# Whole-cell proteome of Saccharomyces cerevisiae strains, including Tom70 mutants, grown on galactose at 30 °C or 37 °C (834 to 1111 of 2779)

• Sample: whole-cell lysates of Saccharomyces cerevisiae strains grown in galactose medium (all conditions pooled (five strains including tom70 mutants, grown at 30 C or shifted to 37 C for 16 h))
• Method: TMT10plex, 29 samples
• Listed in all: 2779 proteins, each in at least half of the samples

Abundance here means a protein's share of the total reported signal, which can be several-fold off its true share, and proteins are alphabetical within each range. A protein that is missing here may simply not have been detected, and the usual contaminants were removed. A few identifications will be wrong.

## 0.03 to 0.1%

| gene name | accession |
| --- | --- |
| AIM24 | P47127 |
| ARC35 | P53731 |
| ATG27 | P46989 |
| ATP12 | P22135 |
| BMH2 | P34730 |
| BRE5 | P53741 |
| CAJ1 | P39101 |
| CBF1 | P17106 |
| CBP4 | P37267 |
| CBP6 | P07253 |
| CCR4 | P31384 |
| CDC33 | P07260 |
| CDC55 | Q00362 |
| CKA1 | P15790 |
| CKA2 | P19454 |
| COQ5 | P49017 |
| COX4 | P04037 |
| CPS1 | P27614 |
| DUR1,2 | P32528 |
| EFM5 | P53200 |
| EMC1 | P25574 |
| FAR8 | Q05040 |
| FBP26 | P32604 |
| FES1 | P38260 |
| FMP41 | P53889 |
| GAS3 | Q03655 |
| GRX2 | P17695 |
| GSH2 | Q08220 |
| HBS1 | P32769 |
| HEK2 | P38199 |
| HPA3 | P39979 |
| HRI1 | Q05905 |
| HRK1 | Q08732 |
| HTA2/HTA1 | P04912 |
| HTB1 | P02293 |
| IMD4 | P50094 |
| KRE2 | P27809 |
| MGM101 | P32787 |
| MSC6 | Q08818 |
| MSY1 | P48527 |
| NAM9 | P27929 |
| NQM1 | P53228 |
| NTF2 | P33331 |
| OLE1 | P21147 |
| PBI2 | P0CT04 |
| PGM1 | P33401 |
| PLB1 | P39105 |
| PMR1 | P13586 |
| PMT1 | P33775 |
| PRM15 | Q03262 |
| PTK2 | P47116 |
| RAD23 | P32628 |
| RBL2 | P48606 |
| REG1 | Q00816 |
| RHO1 | P06780 |
| RIB3 | Q99258 |
| RIB4 | P50861 |
| RPA49 | Q01080 |
| RPE1 | P46969 |
| RPL27B/RPL27A | P0C2H7 |
| RPN11 | P43588 |
| RPP2B | P02400 |
| RPS28A/RPS28B | Q3E7X9 |
| RTC3 | P38804 |
| SCD6 | P45978 |
| SCW10 | Q04951 |
| SDS23 | P53172 |
| SDS24 | P38314 |
| SEC65 | P29478 |
| SHP1 | P34223 |
| SIN3 | P22579 |
| SMI1 | P32566 |
| SOD2 | P00447 |
| STE23 | Q06010 |
| TFS1 | P14306 |
| TMA22 | P47089 |
| TPD3 | P31383 |
| TY2B-DR2/TY2B-C/TY2B-OR1/… | Q03494 |
| UBC1 | P21734 |
| YBL036C | P38197 |
| YGR250C | P53316 |
| YJR096W | P47137 |
| YMR090W | Q04304 |
| YNR021W | P53723 |
| YPR127W | Q06494 |
| YPT52 | P36018 |

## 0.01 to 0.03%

| gene | accession |
| --- | --- |
| AAC1 | P04710 |
| AAH1 | P53909 |
| AAP1 | P37898 |
| ABZ1 | P37254 |
| ACS1 | Q01574 |
| AGX1 | P43567 |
| APE4 | P38821 |
| APL2 | P36000 |
| ARP4 | P80428 |
| ASP1 | P38986 |
| BIO2 | P32451 |
| BNA3 | P47039 |
| BNA6 | P43619 |
| BRX1 | Q08235 |
| CAB2 | P40506 |
| CAB3 | P36076 |
| CAF16 | P43569 |
| CDC53 | Q12018 |
| CHS5 | Q12114 |
| CMK2 | P22517 |
| CMP2 | P14747 |
| CNA1 | P23287 |
| COX12 | Q01519 |
| COX13 | P32799 |
| COX15 | P40086 |
| CPR5 | P35176 |
| CYC8 | P14922 |
| DCP2 | P53550 |
| DDR48 | P18899 |
| DHH1 | P39517 |
| DID2 | P69771 |
| DIM1 | P41819 |
| DIS3 | Q08162 |
| DLD2 | P46681 |
| DOA1 | P36037 |
| DOG2/DOG1 | P38773 |
| DOT5 | P40553 |
| DRS1 | P32892 |
| DSK2 | P48510 |
| EHD3 | P28817 |
| ELO3 | P40319 |
| EMC2 | P47133 |
| EMP24 | P32803 |
| EMP70 | P32802 |
| END3 | P39013 |
| ENP1 | P38333 |
| ENT2 | Q05785 |
| ERB1 | Q04660 |
| ERP1 | Q05359 |
| ETT1 | Q08421 |
| FIS1 | P40515 |
| FMP10 | P40098 |
| FPR4 | Q06205 |
| GAL3 | P13045 |
| GCD6 | P32501 |
| GIS2 | P53849 |
| GNP1 | P48813 |
| GPM2 | Q12008 |
| GPT2 | P36148 |
| GRX5 | Q02784 |
| HBN1 | Q96VH4 |
| HCH1 | P53834 |
| HEM1 | P09950 |
| HEM15 | P16622 |
| HHT1 | P61830 |
| HIS5 | P07172 |
| HMF1 | P40037 |
| HMT1 | P38074 |
| HNT1 | Q04344 |
| INP53 | Q12271 |
| ISD11 | Q6Q560 |
| LHP1 | P33399 |
| LSG1 | P53145 |
| LYS20 | P48570 |
| MAK5 | P38112 |
| MCY1 | P53206 |
| MET7 | Q08645 |
| MEX67 | Q99257 |
| MPD2 | Q99316 |
| MRP1 | P10662 |
| MRP7 | P12687 |
| MRPL11 | P36521 |
| MRPL15 | P36523 |
| MRPL35 | Q06678 |
| MRS6 | P32864 |
| MTR4 | P47047 |
| MXR1 | P40029 |
| MYO3 | P36006 |
| NAM7 | P30771 |
| NCE103 | P53615 |
| NFS1 | P25374 |
| NFU1 | P32860 |
| NIP7 | Q08962 |
| NMA1 | Q06178 |
| NMD3 | P38861 |
| NOP4 | P37838 |
| NOT3 | P06102 |
| NPA3 | P47122 |
| OMS1 | Q06668 |
| OSH6 | Q02201 |
| OSM1 | P21375 |
| PAR32 | Q12515 |
| PEP1 | P32319 |
| PEX19 | Q07418 |
| PHO5 | P00635 |
| PIC2 | P40035 |
| PNO1 | Q99216 |
| POM152 | P39685 |
| PPH21 | P23594 |
| PPZ1 | P26570 |
| PRD1 | P25375 |
| PRE3 | P38624 |
| PRE9 | P23638 |
| PRO1 | P32264 |
| PRP43 | P53131 |
| PSE1 | P32337 |
| PUF4 | P25339 |
| PUP3 | P25451 |
| PWP2 | P25635 |
| QNS1 | P38795 |
| RBG2 | P53295 |
| RDI1 | Q12434 |
| RDL2 | Q08742 |
| RFC2 | P40348 |
| RKI1 | Q12189 |
| RPL22A | P05749 |
| RPL24B | P24000 |
| RPN10 | P38886 |
| RPN6 | Q12377 |
| RPP2A | P05319 |
| RPS29A | P41057 |
| RSM7 | P47150 |
| RSR1 | P13856 |
| SAM1 | P10659 |
| SAM4 | Q08985 |
| SDH4 | P37298 |
| SDS22 | P36047 |
| SEC16 | P48415 |
| SEC61 | P32915 |
| SEC66 | P33754 |
| SER2 | P42941 |
| SHB17 | P36136 |
| SKP1 | P52286 |
| SLM1 | P40485 |
| SNF4 | P12904 |
| SOL2 | P37262 |
| SPB1 | P25582 |
| STF1 | P01098 |
| STH1 | P32597 |
| SUB1 | P54000 |
| SUC2 | P00724 |
| SWP1 | Q02795 |
| TAF5 | P38129 |
| THO1 | P40040 |
| TIF35 | Q04067 |
| TIF4632 | P39936 |
| TKL2 | P33315 |
| TMA108 | P40462 |
| TMA46 | Q12000 |
| TMA7 | Q3E764 |
| TMT1 | P32643 |
| TOM20 | P35180 |
| TOM22 | P49334 |
| TPA1 | P40032 |
| TUM1 | Q08686 |
| UBA2 | P52488 |
| UFD2 | P54860 |
| UGA2 | P38067 |
| UTP20 | P35194 |
| UTP4 | Q06679 |
| UTP9 | P38882 |
| VID27 | P40157 |
| VMA6 | P32366 |
| VMA8 | P32610 |
| VPS4 | P52917 |
| VPS5 | Q92331 |
| YCF1 | P39109 |
| YGL082W | P53155 |
| YGL117W | P53133 |
| YHI9 | P38765 |
| YIM1 | P28625 |
| YIP3 | P53633 |
| YJL055W | P47044 |
| YJU3 | P28321 |
| YML131W | Q03102 |
| YNR034W-A | Q3E841 |
| YOL057W | Q08225 |
| YOP1 | Q12402 |
| YOR283W | Q12040 |
| YPT32 | P51996 |
| YRO2 | P38079 |
| ZTA1 | P38230 |